Rattus norvegicus Usp38 (Ubiquitin-specific peptidase 38)

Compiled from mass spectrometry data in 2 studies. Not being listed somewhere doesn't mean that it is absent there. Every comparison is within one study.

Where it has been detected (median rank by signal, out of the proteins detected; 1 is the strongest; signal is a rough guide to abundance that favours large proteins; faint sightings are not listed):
- frontal cortex	#4500 of 6700 (1 study)
- primitive heart tube	#4700 of 7100 (1 study)
- heart primordium	#4800 of 7200 (1 study)